**Trypanosoma brucei eukaryotic translation initiation factor 4 gamma 3 (Tb927.8.4820)**

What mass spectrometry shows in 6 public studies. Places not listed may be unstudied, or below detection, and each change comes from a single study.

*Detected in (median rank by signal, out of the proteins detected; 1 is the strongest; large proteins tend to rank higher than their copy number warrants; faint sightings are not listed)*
bloodstream form; #960 of 3900 (1 study)
cultured cells; #1200 of 3700 (4 studies, 590 to 2100)

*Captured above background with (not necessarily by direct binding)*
streptavidin pull-downs of biotinylated proteins from Trypanosoma brucei bloodstream-form cells | PABP1-TurboID pull-down vs untagged wild-type control | quantified only in PABP1 bait (n=3)